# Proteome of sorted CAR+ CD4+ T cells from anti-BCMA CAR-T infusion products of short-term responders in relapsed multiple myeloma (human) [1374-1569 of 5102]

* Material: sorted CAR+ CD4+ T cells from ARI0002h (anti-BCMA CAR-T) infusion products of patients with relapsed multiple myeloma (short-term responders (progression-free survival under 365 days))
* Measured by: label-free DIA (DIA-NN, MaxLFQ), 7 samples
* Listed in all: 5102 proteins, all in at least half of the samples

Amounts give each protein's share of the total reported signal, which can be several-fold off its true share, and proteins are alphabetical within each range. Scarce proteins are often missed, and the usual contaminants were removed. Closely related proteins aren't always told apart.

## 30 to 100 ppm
ABCB7 [O75027]; ACIN1 [Q9UKV3]; ACP1 [P24666]; ACSL3 [O95573]; ACSL4 [O60488]; ADA2 [Q9NZK5]; ADD3 [Q9UEY8]; ADSS2 [P30520]; AGK [Q53H12]; AGPS [O00116]; ALDH6A1 [Q02252]; AP1S1 [P61966]; ARHGEF2 [Q92974]; ASAH1 [Q13510]; ATAD2 [Q6PL18].
ATAD2B [Q9ULI0]; ATP5MJ [P56378]; ATP6V0D1 [P61421]; AURKB [Q96GD4]; BANF1 [O75531]; BCL2L1 [Q07817]; BOP1 [Q14137]; CARS2 [Q9HA77]; CBR1 [P16152]; CCAR1 [Q8IX12]; CD3G [P09693]; CD63 [P08962]; CDKN2AIP [Q9NXV6]; CHMP6 [Q96FZ7]; COPS2 [P61201].
COPS3 [Q9UNS2]; COPS4 [Q9BT78]; COPS5 [Q92905]; CPNE1 [Q99829]; CPNE3 [O75131]; CSDE1 [O75534]; CSNK2A1 [P68400]; CTSA [P10619]; DAP3 [P51398]; DARS2 [Q6PI48]; DAZAP1 [Q96EP5]; DCTN3 [O75935]; DDX23 [Q9BUQ8]; DDX24 [Q9GZR7]; DDX47 [Q9H0S4].
DERL1 [Q9BUN8]; DNAJA1 [P31689]; DNAJB1 [P25685]; DNAJC19 [Q96DA6]; DNAJC3 [Q13217]; DNM1L [O00429]; DNMT1 [P26358]; DOK2 [O60496]; DR1 [Q01658]; DRG1 [Q9Y295]; ECPAS [Q5VYK3]; EDF1 [O60869]; EEF1E1 [O43324]; EIF2B1 [Q14232]; EIF4E [P06730].
EMC2 [Q15006]; ERLIN2 [O94905]; FADS2 [O95864]; FARSA [Q9Y285]; FKBP2 [P26885]; FTL [P02792]; FUT8 [Q9BYC5]; GALK1 [P51570]; GLUL [P15104]; GNG8 [Q9UK08]; GSPT1 [P15170]; GTPBP4 [Q9BZE4]; GYG1 [P46976]; HUWE1 [Q7Z6Z7]; ICOS [Q9Y6W8].
ITGB7 [P26010]; ITK [Q08881]; ITPA [Q9BY32]; IVD [P26440]; KYAT3 [Q6YP21]; LAMP2 [P13473]; LGALS3 [P17931]; LSM4 [Q9Y4Z0]; LSM6 [P62312]; LYPLAL1 [Q5VWZ2]; MAN2B1 [O00754]; MAP2K3 [P46734]; MCCC2 [Q9HCC0]; MOB3A [Q96BX8]; MRPL11 [Q9Y3B7].
MRPL19 [P49406]; MRPL37 [Q9BZE1]; MSMO1 [Q15800]; MTFP1 [Q9UDX5]; MX1 [P20591]; MYCBP [Q99417]; NAMPT [P43490]; NAXE [Q8NCW5]; NCAPD2 [Q15021]; NCAPH [Q15003]; NDUFA8 [P51970]; NDUFS8 [O00217]; NIP7 [Q9Y221]; NOMO1 [Q15155]; NSF [P46459].
NSUN2 [Q08J23]; NUP155 [O75694]; OSBPL8 [Q9BZF1]; PACS1 [Q6VY07]; PAPSS1 [O43252]; PCNP [Q8WW12]; PDS5B [Q9NTI5]; PEX11B [O96011]; PEX14 [O75381]; PICALM [Q13492]; POLD1 [P28340]; POLR2C [P19387]; POR [P16435]; POTEJ [P0CG39]; PPM1G [O15355].
PPP5C [P53041]; PPP6C [O00743]; PRMT5 [O14744]; PRPF4 [O43172]; PSMD9 [O00233]; PTGES2 [Q9H7Z7]; QDPR [P09417]; RALA [P11233]; RAVER1 [Q8IY67]; RBBP5 [Q15291]; RBM17 [Q96I25]; RBM4 [Q9BWF3]; RPL32 [P62910]; RPLP2 [P05387]; RPS6KA3 [P51812].
RRM1 [P23921]; RSL1D1 [O76021]; RTN4 [Q9NQC3]; SAFB [Q15424]; SAR1B [Q9Y6B6]; SART3 [Q15020]; SCO2 [O43819]; SEC63 [Q9UGP8]; SF1 [Q15637]; SF3B2 [Q13435]; SF3B4 [Q15427]; SFT2D2 [O95562]; SFXN3 [Q9BWM7]; SLC25A12 [O75746]; SLC30A7 [Q8NEW0].
SLFN5 [Q08AF3]; SMARCE1 [Q969G3]; SNAP23 [O00161]; SNRNP40 [Q96DI7]; SNRPB [P14678]; SNW1 [Q13573]; SNX5 [Q9Y5X3]; SNX6 [Q9UNH7]; SOD2 [P04179]; SRSF5 [Q13243]; STK10 [O94804]; STRAP [Q9Y3F4]; SUMF2 [Q8NBJ7]; SURF4 [O15260]; TAPBPL [Q9BX59].
TERF2 [Q15554]; TEX264 [Q9Y6I9]; THEM6 [Q8WUY1]; THOC6 [Q86W42]; THUMPD1 [Q9NXG2]; TIMM50 [Q3ZCQ8]; TLK2 [Q86UE8]; TMED1 [Q13445]; TMEM205 [Q6UW68]; TMUB1 [Q9BVT8]; TMX2 [Q9Y320]; TOR1A [O14656]; TPR [P12270]; TRABD [Q9H4I3]; TRADD [Q15628].
TRAT1 [Q6PIZ9]; TTLL12 [Q14166]; UBA6 [A0AVT1]; UBE2L6 [O14933]; UBXN4 [Q92575]; USP15 [Q9Y4E8]; UTP6 [Q9NYH9]; VARS1 [P26640]; VPS18 [Q9P253]; VPS26A [O75436]; VPS29 [Q9UBQ0]; VPS4B [O75351]; VTA1 [Q9NP79]; WDR18 [Q9BV38]; YIPF3 [Q9GZM5].
ZRANB2 [O95218].